**V-type proton ATPase subunit G (atp6v1g1) in Danio rerio [Q6PBR5]**

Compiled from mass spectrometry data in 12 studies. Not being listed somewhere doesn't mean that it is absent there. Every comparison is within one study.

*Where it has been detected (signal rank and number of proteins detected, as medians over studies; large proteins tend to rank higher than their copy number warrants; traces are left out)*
• telencephalon — #55 of 420 (2 studies, 31 to 79)
• medulla oblongata — #130 of 580 (1 study)
• tectum and habenula — #150 of 720 (1 study)
• eye — #360 of 2700 (1 study)
• larval trunk — #900 of 5700 (1 study)
• PAC2 cells — #1300 of 6400 (1 study)
• larva — #590 of 1300 (1 study)
• atrium — #1300 of 5300 (1 study)
• embryo — #930 of 2700 (2 studies, 230 to 1600)
• endothelial cells — #980 of 2000 (1 study)
• ventricle — #1800 of 5000 (1 study)
• liver — #2000 of 5200 (1 study)
• sperm — #2900 of 4700 (1 study)